WAS – Actin nucleation-promoting factor WAS, Homo sapiens [P42768]

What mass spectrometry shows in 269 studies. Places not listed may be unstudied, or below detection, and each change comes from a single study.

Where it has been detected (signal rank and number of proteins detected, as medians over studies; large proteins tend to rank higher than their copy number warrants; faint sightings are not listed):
* mature monocyte-derived dendritic cells [rank 240 of 3800 (1 study)]
* mature monocyte-derived dendritic cells (Homo sapiens with human herpesvirus 2) [rank 250 of 3800 (1 study)]
* monocyte-derived mature dendritic cells (Homo sapiens with Human alphaherpesvirus 2) [rank 250 of 3900 (1 study)]
* monocyte-derived mature dendritic cells [rank 260 of 3900 (1 study)]
* spleen [rank 310 of 3200 (1 study)]
* monocyte-derived mature dendritic cells (Homo sapiens with Human alphaherpesvirus 1) [rank 370 of 3900 (1 study)]
* mature monocyte-derived dendritic cells (Homo sapiens with human herpesvirus 1) [rank 370 of 3800 (1 study)]
* CD8+ T cell clones [rank 380 of 2800 (1 study)]
* conventional CD4+ T cells [rank 390 of 3000 (1 study)]
* CD3+ T cells [rank 420 of 3100 (1 study)]
* monocytes [rank 420 of 2900 (4 studies, 100 to 920)]
* T cells [rank 490 of 3900 (6 studies, 320 to 1300)]
* regulatory T cells [rank 460 of 3100 (1 study)]
* peripheral blood mononuclear cells [rank 670 of 5900 (5 studies, 340 to 1300)]
* kidney cortex [rank 270 of 960 (1 study)]
* CD4+ T cells [rank 650 of 5200 (4 studies, 280 to 2300)]
* CD8+ CAR-T cells [rank 740 of 6400 (1 study)]
* tonsil [rank 660 of 5000 (1 study)]
* blood neutrophils [rank 560 of 3500 (10 studies, middle half 400 to 790)]
* naive B cells [rank 560 of 3300 (2 studies, 370 to 740)]
* memory T cells [rank 720 of 5500 (1 study)]
* TEX cells [rank 820 of 6800 (1 study)]
* skin-derived mast cells [rank 660 of 4100 (1 study)]
* U1 cells (Homo sapiens with Human immunodeficiency virus 1) [rank 870 of 6400 (1 study)]
* U937 cells [rank 800 of 5400 (6 studies, 320 to 2200)]
* CD4+CCR6+ T cells [rank 790 of 5000 (1 study)]
* activated CD4+ T cells [rank 660 of 3400 (1 study)]
* naive T cells [rank 830 of 5400 (1 study)]
* lymphoma cell lines [rank 1100 of 9100 (1 study)]
* umbilical cord blood [rank 550 of 2200 (1 study)]
* platelets [rank 660 of 3100 (7 studies, 460 to 1100)]
* HEL cells [rank 880 of 5500 (1 study)]
* leukemic stem/progenitor cells [rank 1100 of 7800 (1 study)]
* CD34+ hematopoietic stem/progenitor cells [rank 1000 of 7000 (1 study)]
* HL-60 cells [rank 900 of 5400 (5 studies, 550 to 2200)]
* CD8+ T cells [rank 610 of 2400 (4 studies, 300 to 1400)]
* mobilized peripheral blood CD34+ cells [rank 1200 of 8300 (1 study)]
* KBM-7 cells [rank 1100 of 7500 (1 study)]
* neutrophils [rank 700 of 2900 (5 studies, 220 to 1200)]
* MM.1S cells [rank 980 of 5600 (8 studies, middle half 790 to 1400)]
* chronic lymphocytic leukemia cells [rank 810 of 3800 (3 studies, 720 to 810)]
* MUTZ-3 cells [rank 850 of 4200 (1 study)]
* blood platelets [rank 670 of 2600 (4 studies, 510 to 840)]
* microglia [rank 1100 of 7200 (1 study)]
* AML blasts [rank 1100 of 5800 (2 studies, 820 to 1400)]
* bone marrow [rank 890 of 3800 (2 studies, 670 to 1100)]
* thymus [rank 810 of 3100 (1 study)]
* induced regulatory T cells [rank 890 of 3500 (1 study)]
* monocyte-derived dendritic cells [rank 710 of 2100 (1 study)]
* LOUCY cells [rank 950 of 3600 (1 study)]
* Burkitt lymphoma tumor [rank 1100 of 4900 (1 study)]
* B cells [rank 860 of 2900 (3 studies, 370 to 1100)]
* NALM-6 cells [rank 1500 of 8100 (1 study)]
* bronchoalveolar lavage fluid (Homo sapiens with Severe acute respiratory syndrome coronavirus 2) [rank 440 of 720 (1 study)]
* bone marrow leukemic blasts [rank 750 of 2200 (1 study)]
* bone marrow plasma cells [rank 1100 of 4900 (2 studies, 1100 to 1200)]
* MOLT-16 cells [rank 950 of 3400 (1 study)]
* OCI-Ly1 cells [rank 1500 of 7900 (1 study)]
* AMO-1 cells [rank 1200 of 5300 (1 study)]
* RPMI-8226 cells [rank 1300 of 6200 (2 studies, 1200 to 1400)]
* MV4-11 cells [rank 1300 of 6300 (6 studies, 1100 to 2000)]
* HMy2.C1R cells [rank 1500 of 7700 (1 study)]
* iPSC-derived microglia [rank 1200 of 4800 (4 studies, 840 to 1400)]
* blood serum [rank 610 of 1300 (1 study)]
* bronchoalveolar lavage fluid [rank 980 of 3300 (2 studies, 820 to 1100)]
* NCI-H929 cells [rank 1600 of 8500 (1 study)]
* NB4 cells [rank 1200 of 4900 (2 studies, 580 to 1900)]
* skin mast cells [rank 960 of 2900 (1 study)]
* urinary bladder [rank 1200 of 4600 (1 study)]
* monocyte-derived macrophages [rank 1200 of 4300 (9 studies, middle half 1100 to 1300)]
* monocytes (Homo sapiens with Zika virus) [rank 960 of 2800 (1 study)]
* MOLT-4 cells [rank 1300 of 5600 (2 studies, 1300 to 1400)]
* leukocytes [rank 530 of 880 (1 study)]
* SKM-1 cells [rank 1400 of 6000 (1 study)]
* iPSC-derived macrophages [rank 1200 of 4500 (4 studies, 49 to 2000)]
* white blood cells [rank 850 of 2100 (2 studies, 280 to 1400)]
* OCI-AML5 cells [rank 1400 of 5900 (1 study)]
* peripheral blood leukocytes [rank 1300 of 4100 (1 study)]
* MOLM-13 cells [rank 1400 of 4800 (4 studies, 1100 to 1700)]
* PLB-985 cells [rank 1500 of 5900 (1 study)]
* SIG-M5 cells [rank 1500 of 5800 (1 study)]
* KMS-34 cells [rank 1400 of 4700 (1 study)]
* low-density neutrophils [rank 1200 of 3200 (1 study)]
* ML-2 cells [rank 1500 of 5800 (1 study)]
* AML cells [rank 1600 of 5800 (4 studies, 790 to 2600)]
* peripheral blood AML blasts [rank 1500 of 5500 (1 study)]
* OCI-AML2 cells [rank 1500 of 5200 (2 studies, 1200 to 1800)]
* HSB-2 cells [rank 1200 of 3300 (1 study)]
* RS4;11 cells [rank 1600 of 5800 (1 study)]
* MM6 cells [rank 1600 of 5900 (1 study)]
* macrophages [rank 1300 of 3600 (2 studies, 1100 to 1400)]
* LP-1 cells [rank 1900 of 8100 (1 study)]
* KG-1 cells [rank 1700 of 6000 (1 study)]
* peripheral blood leukemia cells [rank 1600 of 5600 (3 studies, 1400 to 1700)]
* lung alveoli [rank 900 of 1700 (1 study)]
* adipose tissue mast cells [rank 1200 of 3000 (1 study)]
* MEG-01 cells [rank 1900 of 7300 (2 studies, 1800 to 2000)]
* OPM-2 cells [rank 2000 of 8100 (1 study)]
* circulating osteoprogenitor cells [rank 1200 of 2900 (1 study)]
* Mono-Mac-6 cells [rank 1700 of 6000 (1 study)]
* SD-1 cells [rank 1700 of 5700 (1 study)]
* PL-21 cells [rank 1700 of 5700 (1 study)]
* THP-1 macrophages [rank 1600 of 4800 (8 studies, middle half 1400 to 1900)]
* THP-1 cells [rank 1600 of 4800 (17 studies, middle half 1100 to 2100)]
* gingival crevicular fluid (Homo sapiens with microbial community) [rank 1200 of 2500 (1 study)]
* Ramos cells [rank 1600 of 4500 (5 studies, 790 to 1800)]
* JJN-3 cells [rank 2100 of 8400 (1 study)]
* MO3.13 cells [rank 870 of 1300 (1 study)]
* THP-1 macrophages (Homo sapiens with Vaccinia virus) [rank 2000 of 7200 (1 study)]
* JeKo-1 cells [rank 1800 of 5500 (1 study)]
* lung [rank 2000 of 7300 (4 studies, 1400 to 3000)]
* ALL-SIL cells [rank 1400 of 3300 (1 study)]
* T2 cells [rank 1700 of 4700 (1 study)]
* intermediate monocytes [rank 1500 of 4100 (1 study)]
* PEER cells [rank 1400 of 3400 (1 study)]
* SET-2 cells [rank 1900 of 5900 (1 study)]
* EOL-1 cells [rank 1900 of 5900 (1 study)]
* THP-1 cells (Homo sapiens with Mycobacterium marinum) [rank 1400 of 3100 (1 study)]
* pelvis bone marrow [rank 1900 of 5500 (1 study)]
* Kasumi-1 cells [rank 1700 of 4500 (3 studies, 1100 to 2000)]
* CCRF-CEM cells [rank 1500 of 3600 (1 study)]
* pelvis [rank 1900 of 5400 (1 study)]
* lung tumor [rank 1900 of 5700 (4 studies, 1800 to 3600)]
* HEL92.1.7 cells [rank 2000 of 5800 (1 study)]
* KG-1a cells [rank 2000 of 6000 (1 study)]
* sputum [rank 1300 of 2600 (1 study)]
* melanoma tumor [rank 1400 of 2700 (1 study)]
* HPB-ALL cells [rank 1500 of 3200 (1 study)]
* UT-7 cells [rank 2000 of 5900 (1 study)]
* skull [rank 1500 of 3300 (1 study)]
* RC-K8 cells [rank 2400 of 7800 (1 study)]
* tumor [rank 2100 of 6200 (1 study)]
* head and neck squamous cell carcinoma tumor [rank 2600 of 9200 (1 study)]
* THP-1 cells (Homo sapiens with Semliki Forest virus) [rank 1900 of 4900 (1 study)]
* C1R cells [rank 1300 of 2200 (1 study)]
* SUP-T1 cells [rank 1600 of 3100 (1 study)]
* breast tumor [rank 2000 of 4900 (3 studies, 1900 to 2400)]
* vertebra bone marrow [rank 2200 of 5400 (1 study)]
* Jurkat cells [rank 2500 of 7100 (10 studies, middle half 2300 to 3400)]
* P12-ICHIKAWA cells [rank 1700 of 3300 (1 study)]
* ME-1 cells [rank 2300 of 5800 (1 study)]
* KARPAS-45 cells [rank 1800 of 3400 (1 study)]
* SEM cells [rank 2800 of 8100 (1 study)]
* uterine fluid [rank 1600 of 2400 (1 study)]
* pancreatic tumor [rank 3000 of 8200 (2 studies)]
* vertebra [rank 2500 of 5700 (1 study)]
* CD34+ bone marrow cells [rank 2200 of 4100 (1 study)]
* OCI cells [rank 1800 of 2900 (1 study)]
* melanoma [rank 2700 of 6100 (2 studies)]
* synovial membrane [rank 3000 of 7000 (1 study)]
* colon [rank 2400 of 4600 (4 studies, 1300 to 2900)]
* kidney [rank 1900 of 2900 (1 study)]
* jejunal mucosa [rank 3000 of 6400 (1 study)]
* skull bone marrow [rank 2500 of 4300 (1 study)]
* ileum [rank 2200 of 3500 (1 study)]
* OCI-AML3 cells [rank 3000 of 6000 (1 study)]
* oral squamous cell carcinoma [rank 2600 of 4600 (1 study)]
* jejunal enterocytes [rank 3100 of 6200 (1 study)]
* pleura [rank 2900 of 5500 (1 study)]
* colorectal tumor [rank 3600 of 8000 (2 studies, 3300 to 3900)]
* K562 cells [rank 3500 of 7700 (6 studies, 1800 to 5000)]
* CD4+ CAR-T cells [rank 2900 of 5100 (1 study)]
* carotid atherosclerotic plaque [rank 2800 of 4400 (1 study)]
* liver metastasis [rank 3600 of 7000 (1 study)]
* ovarian tumor [rank 3900 of 8100 (2 studies, 3400 to 4400)]
* rectal cancer [rank 2800 of 4000 (1 study)]
* brain [rank 3200 of 5100 (1 study)]
* acute myeloid leukemia cells [rank 3000 of 4300 (1 study)]
* skin [rank 3200 of 4700 (1 study)]
* T-ALL cells [rank 4000 of 7500 (1 study)]
* liver [rank 3500 of 5100 (3 studies, 3000 to 3800)]
* cultured cancer cells [rank 4600 of 8300 (1 study)]
* breast [rank 4400 of 7300 (1 study)]
* transplanted colon organoids [rank 4500 of 6700 (1 study)]

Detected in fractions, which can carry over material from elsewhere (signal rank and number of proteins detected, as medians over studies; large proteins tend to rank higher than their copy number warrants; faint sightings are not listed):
* PLB-985 cells, extracellular vesicles [rank 150 of 1400 (1 study)]
* neutrophils, cytosol [rank 240 of 1500 (1 study)]
* MDS-L cells, nucleus [rank 370 of 2400 (1 study)]
* blood plasma, depleted of abundant proteins [rank 510 of 3500 (2 studies, 410 to 610)]
* PLB-985 cells, extracellular vesicles (Homo sapiens with Aspergillus fumigatus) [rank 430 of 1500 (1 study)]
* U937 cells, culture medium [rank 540 of 2100 (1 study)]

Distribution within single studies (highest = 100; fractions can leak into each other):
* haematopoietic and lymphoid cancer cell lines 100, breast cancer cell lines 9, esophagus cancer cell lines 8, large intestine cancer cell lines 7, down to pleura cancer cell lines 4
* Kupffer cells 100
* U-937 cells 100, SKM-1 cells 54, OCI-AML5 cells 52, SIG-M5 cells 46, down to OCI-AML3 cells 16
* TALL-104 cells 100, NALL-1 cells 76, MOLT-16 cells 76, COG-LL-394h cells 74, down to Jurkat cells 32
* Jurkat cells 100, K562 cells 5
* NOMO-1 cells 100, MOLM-16 cells 30, K562 cells 16

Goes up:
* inflamed Crohn's disease vs non-IBD control — colon mucosa from surgical resections of humans — 2.4× (n=8)
* lesional vs non-lesional skin of psoriasis patients — laser-microdissected inner epidermis (excluding stratum corneum) of human skin biopsies — 2.2× (n=8)
* Crohn's disease vs healthy control — intestinal biopsies (ileum or colon) from newly diagnosed, treatment-naive patients and healthy controls — 3.7× (n=67)
* lymphocyte-rich hepatocellular carcinoma vs adjacent normal tissue — formalin-fixed paraffin-embedded liver tissue from patients with hepatocellular carcinoma — 6.2× (n=13)
* autoimmune hepatitis vs metabolic dysfunction-associated steatotic liver disease — liver tissue of adults — 1.7× (n=15)
* formalin-fixed paraffin-embedded vs fresh frozen preservation — WHO grade I meningioma tumour tissue from patients — 1.8× (n=8)
* retinoic acid then retinoic acid plus TPA in 3% FBS for 6 days vs undifferentiated — human SH-SY5Y neuroblastoma cells — 1.5× (n=3)

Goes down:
* adrenocortical tumour vs normal adrenal tissue — adrenal gland tissue from children — 1.6× (n=32)
* EBV infection (2 days) vs uninfected — primary B cells isolated from human peripheral blood and cultured — 1.3× (n=3)
* EBV infection (4 days) vs uninfected — primary B cells isolated from human peripheral blood and cultured — 1.6× (n=3)
* EBV infection (7 days) vs uninfected — primary B cells isolated from human peripheral blood and cultured — 1.6× (n=3)
* EBV infection (14 days) vs uninfected — primary B cells isolated from human peripheral blood and cultured — 1.7× (n=3)
* EBV infection (28 days) vs uninfected — primary B cells isolated from human peripheral blood and cultured — 1.9× (n=3)
* venetoclax-azacitidine resistant subline vs parental — human HL-60 acute myeloid leukemia cells — 1.6× (n=4)
* imatinib-resistant ImR vs parental K562, both drug-free — human K562 chronic myeloid leukemia cells and their imatinib-resistant derivative ImR — 1.7× (n=4)
* LIN28A overexpression vs empty vector — human K562 cells stably transduced with a lentiviral vector — 1.4× (n=3)
* leiomyosarcoma vs undifferentiated pleomorphic sarcoma — formalin-fixed paraffin-embedded soft tissue sarcoma tumours from patients — 1.8× (n=10)
* postoperative leakage vs no leakage, day 1 after surgery — postoperative abdominal drain fluid from patients after pancreatic surgery — 1.5× (n=14)
* chronic vs acute stimulation at day 6 — in vitro stimulated primary human T cells — 1.5× (n=3)
* 20 nm ammonium gold nanoparticles (15 µg/mL, 24 h) vs untreated — undifferentiated human THP-1 monocytic cells — 1.5× (n=3)
* PMA-differentiated M0 macrophages vs undifferentiated THP-1 monocytes — PMA-differentiated human THP-1 macrophages vs human THP-1 cells — 2.1× (n=3)

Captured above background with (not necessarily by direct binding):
* BirA-KINDLIN3 vs wild type, both with biotin — streptavidin pull-downs from human NB4 promyelocytic leukemia cells differentiated with ATRA for 7 days — quantified only in BirA-KINDLIN3 + biotin (n=3)

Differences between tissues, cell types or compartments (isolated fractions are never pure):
* immune-enriched vs tumor-enriched cellular neighborhood — archival FFPE triple-negative breast cancer tissue, laser-microdissected cellular neighborhoods — quantified only in immune-enriched (n=4)
* nucleus vs cytosol, resting cells — Homo sapiens CD4+ T cells — 3.2× lower (n=3)
* membrane/organelle fraction vs cytosol, resting cells — Homo sapiens CD4+ T cells — 2.5× lower (n=3)
* fibroblastic foci vs IPF alveoli — laser-capture microdissected formalin-fixed lung tissue from humans — 3.3× lower (n=12)
* skull vs pelvis — Homo sapiens — 1.6× lower (n=15)

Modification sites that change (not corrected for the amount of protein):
* K144 GlyGly(K) remnant of ubiquitin and ISG15 conjugation (P42768): ISG15 knockdown vs control — lipid droplets isolated from oleic acid-treated, Mycobacterium tuberculosis-infected human THP-1 macrophages — quantified only in Control (n=3)
* S221 phosphorylation (P42768): 30 min anti-IgM stimulation vs unstimulated, both with DMSO solvent — human BL-2 Burkitt lymphoma cells — 1.6× lower (n=2)
* S221 phosphorylation (P42768): SCF (30 min) vs untreated — human skin-derived mast cells cultured from skin — 2.1× higher (n=3)
* S221 phosphorylation (P42768): SCF (30 min) vs untreated — human skin-derived mast cells cultured from foreskin tissue — 2.1× higher (n=3)
* S234 phosphorylation (P42768): prostaglandin E2 vs untreated — human primary CD8+ T cells — 8.3× higher (n=5)
* Y212 phosphotyrosine (P42768): CRP-XL (10 µg/ml, 5 min) vs resting — washed blood platelets from healthy adult volunteers — 3× higher (n=5)
* Y212 tyrosine phosphorylation (P42768): 3-IB-PP1 (15 min) vs DMSO — human TMD8 B-cell lymphoma cells expressing analog-sensitive CSK-T266G — 2.4× higher (n=2)
* Y291 phosphotyrosine (P42768): BTK L528W vs wild-type BTK, both DMSO-treated — human TMD8 lymphoma cells expressing BTK — 1.9× higher (n=2)
* Y291 phosphotyrosine (P42768): pirtobrutinib vs DMSO in wild-type BTK cells — human TMD8 lymphoma cells expressing BTK — 2.6× higher (n=2)
* Y291 phosphotyrosine (P42768): pirtobrutinib vs DMSO in BTK L528W cells — human TMD8 lymphoma cells expressing BTK — 1.3× higher (n=3)